**myh9 myosin-9 isoform X1 in Xenopus tropicalis [A0A8J0T2Z8]**

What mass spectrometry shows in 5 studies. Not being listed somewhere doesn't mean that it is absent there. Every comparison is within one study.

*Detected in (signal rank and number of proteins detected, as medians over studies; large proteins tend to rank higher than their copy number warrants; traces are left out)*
- embryo; rank 21 of 1900 (1 study)
- back skin; rank 27 of 2100 (1 study)
- toe tip with claw; rank 59 of 2100 (1 study)
- stratum corneum; rank 22 of 290 (1 study)
- toe tip; rank 76 of 2300 (1 study)

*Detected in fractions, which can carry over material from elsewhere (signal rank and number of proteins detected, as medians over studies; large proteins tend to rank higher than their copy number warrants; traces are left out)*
- skin, stratum corneum; rank 51 of 1200 (1 study)

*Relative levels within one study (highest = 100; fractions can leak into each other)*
- back skin 100, toe tip with claw 34, toe tip 19

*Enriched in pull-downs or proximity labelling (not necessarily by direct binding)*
- anti-HA immunoprecipitates from stage 8 Xenopus tropicalis embryos; HA-E2f1 pull-down vs control pull-down: 3× (n=2)

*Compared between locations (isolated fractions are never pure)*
- Xenopus tropicalis; clawless outer toe tips vs back skin: 4.2× lower (n=3)
- Xenopus tropicalis; clawed inner toe tips vs back skin: 2.6× lower (n=3)